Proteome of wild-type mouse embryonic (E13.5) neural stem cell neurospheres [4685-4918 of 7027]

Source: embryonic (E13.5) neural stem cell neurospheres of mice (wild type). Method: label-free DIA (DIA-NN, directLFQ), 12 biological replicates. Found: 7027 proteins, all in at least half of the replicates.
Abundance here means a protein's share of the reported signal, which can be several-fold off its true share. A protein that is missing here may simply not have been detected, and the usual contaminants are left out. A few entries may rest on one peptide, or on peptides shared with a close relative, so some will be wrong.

4685. Tprkb | 10 ppm
4686. Lmntd2 | 10 ppm
4687. Rnaset2a/Rnaset2b | 10 ppm
4688. Hdhd3 | 10 ppm
4689. Grid1 | 10 ppm
4690. Wdr47 | 10 ppm
4691. Txlng | 10 ppm
4692. Rabgap1l | 10 ppm
4693. Znf346 | 10 ppm
4694. Strada | 10 ppm
4695. Tmem181a | 10 ppm
4696. Tmem230 | 10 ppm
4697. Brcc3 | 10 ppm
4698. Mxra8 | 10 ppm
4699. Rtl8b | 10 ppm
4700. Cdh11 | 10 ppm
4701. Snx25 | 10 ppm
4702. Slc38a2 | 10 ppm
4703. Csnk1g3 | 10 ppm
4704. Hip1r | 10 ppm
4705. Nol4l | 10 ppm
4706. Cd2bp2 | 10 ppm
4707. Chd1 | 10 ppm
4708. Clptm1l | 10 ppm
4709. Dlg5 | 10 ppm
4710. Pex5 | 10 ppm
4711. Reps1 | 10 ppm
4712. Slu7 | 10 ppm
4713. Ttl | 10 ppm
4714. Toe1 | 10 ppm
4715. Tbc1d13 | 10 ppm
4716. Mylk | 10 ppm
4717. Jakmip2 | 10 ppm
4718. Slc30a7 | 10 ppm
4719. Riok3 | 10 ppm
4720. Dnaaf5 | 10 ppm
4721. Chmp1b2 | 10 ppm
4722. Zfp62 | 10 ppm
4723. Cd200 | 10 ppm
4724. Ccdc137 | 10 ppm
4725. Cxxc1 | 10 ppm
4726. Rcbtb2 | 10 ppm
4727. Dnajb14 | 10 ppm
4728. Irgm1 | 10 ppm
4729. Cep41 | 10 ppm
4730. Slc25a16 | 10 ppm
4731. Mief1 | 10 ppm
4732. Dbr1 | 10 ppm
4733. Pnpla6 | 10 ppm
4734. Chst11 | 10 ppm
4735. Afg2b | 10 ppm
4736. Nell2 | 10 ppm
4737. Ndufaf5 | 10 ppm
4738. Nr2f1 | 10 ppm
4739. Elp6 | 10 ppm
4740. Ovca2 | 10 ppm
4741. Dlg4 | 10 ppm
4742. Creb1 | 10 ppm
4743. Dnajb9 | 10 ppm
4744. Pou3f4 | 10 ppm
4745. Atrn | 10 ppm
4746. Pxdn | 10 ppm
4747. Eef1akmt1 | 10 ppm
4748. Uxs1 | 10 ppm
4749. Adam7 | 10 ppm
4750. Gla | 10 ppm
4751. Kti12 | 10 ppm
4752. Pxn | 9.9 ppm
4753. Tox4 | 9.9 ppm
4754. Scaf1 | 9.9 ppm
4755. Dcaf5 | 9.9 ppm
4756. Commd10 | 9.9 ppm
4757. Mtrf1l | 9.9 ppm
4758. Tmem254 | 9.9 ppm
4759. Dab2ip | 9.9 ppm
4760. Mien1 | 9.9 ppm
4761. Miga2 | 9.9 ppm
4762. Wdr59 | 9.9 ppm
4763. Csnk1g1/Csnk1g3 | 9.9 ppm
4764. Znfx1 | 9.9 ppm
4765. Wipf2 | 9.9 ppm
4766. Timm22 | 9.9 ppm
4767. Ginm1 | 9.9 ppm
4768. Ada | 9.8 ppm
4769. Eml6 | 9.8 ppm
4770. Npepl1 | 9.8 ppm
4771. Emsy | 9.8 ppm
4772. Vkorc1l1 | 9.8 ppm
4773. Enam | 9.8 ppm
4774. Bet1 | 9.8 ppm
4775. Pramex1 | 9.8 ppm
4776. Ube2g1 | 9.8 ppm
4777. Riok1 | 9.8 ppm
4778. Mob2 | 9.8 ppm
4779. Cep131 | 9.8 ppm
4780. Trappc13 | 9.8 ppm
4781. Gpr17 | 9.7 ppm
4782. Myo1e | 9.7 ppm
4783. Wdr89 | 9.7 ppm
4784. Acap3 | 9.7 ppm
4785. Daglb | 9.7 ppm
4786. Lage3 | 9.7 ppm
4787. Pole | 9.7 ppm
4788. Smurf1 | 9.7 ppm
4789. Zfp292 | 9.7 ppm
4790. Plekhm2 | 9.7 ppm
4791. Polr1b | 9.7 ppm
4792. Diaph2 | 9.7 ppm
4793. Zhx1 | 9.7 ppm
4794. Nlrx1 | 9.6 ppm
4795. Dmxl1 | 9.6 ppm
4796. Ccdc88c | 9.6 ppm
4797. Pcgf2/Bmi1 | 9.6 ppm
4798. Igfbp3 | 9.6 ppm
4799. Znf598 | 9.6 ppm
4800. Atl1/Atl3 | 9.6 ppm
4801. Rab28 | 9.6 ppm
4802. Rgl3 | 9.6 ppm
4803. Amz2 | 9.6 ppm
4804. Gm5592 | 9.6 ppm
4805. Trpm7 | 9.6 ppm
4806. Dnajb5 | 9.6 ppm
4807. Slc20a2 | 9.6 ppm
4808. Nat9 | 9.6 ppm
4809. Cnnm3 | 9.6 ppm
4810. Map2k3/Map2k6 | 9.6 ppm
4811. Tnfaip8 | 9.5 ppm
4812. Snrnp27 | 9.5 ppm
4813. Igsf10 | 9.5 ppm
4814. Ksr1 | 9.5 ppm
4815. Kif16b | 9.5 ppm
4816. Polr1a | 9.5 ppm
4817. Pitpnm2 | 9.5 ppm
4818. R3hcc1 | 9.5 ppm
4819. Sec14l1 | 9.5 ppm
4820. Ubtd2/Ubtd1 | 9.5 ppm
4821. Q8VE95 – UPF0598 protein C8orf82 homolog | 9.5 ppm
4822. Pggt1b | 9.5 ppm
4823. Poglut3 | 9.5 ppm
4824. Brsk2 | 9.5 ppm
4825. Rraga | 9.5 ppm
4826. Pcnx3 | 9.4 ppm
4827. Ints2 | 9.4 ppm
4828. Tbl1x | 9.4 ppm
4829. Sphk2 | 9.4 ppm
4830. Pex12 | 9.4 ppm
4831. Igfn1 | 9.4 ppm
4832. Ahdc1 | 9.4 ppm
4833. Ghdc | 9.4 ppm
4834. Tut4 | 9.4 ppm
4835. Fbxo3 | 9.4 ppm
4836. Pfdn6 | 9.4 ppm
4837. Prkab2 | 9.4 ppm
4838. Gpx7 | 9.4 ppm
4839. Tmt1a | 9.4 ppm
4840. Mlh1 | 9.3 ppm
4841. Mtmr12 | 9.3 ppm
4842. Tma7 | 9.3 ppm
4843. Sephs2 | 9.3 ppm
4844. Pard6g | 9.3 ppm
4845. Trpc4ap | 9.3 ppm
4846. Rbm45 | 9.3 ppm
4847. Pkd2 | 9.3 ppm
4848. Nr3c1 | 9.3 ppm
4849. Eif2d | 9.3 ppm
4850. Vps26c | 9.3 ppm
4851. Tvp23b | 9.2 ppm
4852. Tha1 | 9.2 ppm
4853. Mpp2 | 9.2 ppm
4854. Mex3a | 9.2 ppm
4855. Map3k20 | 9.2 ppm
4856. Oscp1 | 9.2 ppm
4857. Cnot4 | 9.2 ppm
4858. Slc39a10 | 9.2 ppm
4859. Snip1 | 9.2 ppm
4860. Tnfrsf21 | 9.2 ppm
4861. Cnot6 | 9.2 ppm
4862. Rabac1 | 9.2 ppm
4863. Wnt7b | 9.2 ppm
4864. Kmt5c | 9.2 ppm
4865. Slc2a1 | 9.1 ppm
4866. Znf280c | 9.1 ppm
4867. Cers2 | 9.1 ppm
4868. Psme1 | 9.1 ppm
4869. Maneal | 9.1 ppm
4870. Tmem165 | 9.1 ppm
4871. Mapk9 | 9.1 ppm
4872. Khdc4 | 9.1 ppm
4873. Eif2ak3 | 9.1 ppm
4874. Wdr35 | 9.1 ppm
4875. Itprid2 | 9.1 ppm
4876. Cdh10 | 9.1 ppm
4877. Slc25a46 | 9.1 ppm
4878. Eepd1 | 9 ppm
4879. Spin2c | 9 ppm
4880. Arl14ep | 9 ppm
4881. Trim35 | 9 ppm
4882. Afg1l | 9 ppm
4883. Pdcd6 | 9 ppm
4884. Prag1 | 9 ppm
4885. Map4k3 | 9 ppm
4886. Araf | 9 ppm
4887. Lztr1 | 9 ppm
4888. Gltp | 9 ppm
4889. Hltf | 9 ppm
4890. Pter | 9 ppm
4891. Mtif3 | 9 ppm
4892. St7 | 9 ppm
4893. Sypl1 | 9 ppm
4894. Ctbs | 8.9 ppm
4895. Jmjd1c | 8.9 ppm
4896. Eny2 | 8.9 ppm
4897. Eeig2 | 8.9 ppm
4898. Myo7a | 8.9 ppm
4899. Gbp2 | 8.9 ppm
4900. Rbm33 | 8.9 ppm
4901. Gxylt2 | 8.9 ppm
4902. Pklr | 8.9 ppm
4903. Ccdc127 | 8.9 ppm
4904. Numbl | 8.9 ppm
4905. Robo1 | 8.9 ppm
4906. Rgl2 | 8.9 ppm
4907. Rag1 | 8.8 ppm
4908. Cic | 8.8 ppm
4909. Enpp4 | 8.8 ppm
4910. Plcl2 | 8.8 ppm
4911. Kbtbd7 | 8.8 ppm
4912. Anln | 8.8 ppm
4913. Tbc1d10a | 8.8 ppm
4914. Cab39l | 8.8 ppm
4915. Znf280d | 8.8 ppm
4916. Fyco1 | 8.8 ppm
4917. Il9r | 8.8 ppm
4918. Creld1 | 8.8 ppm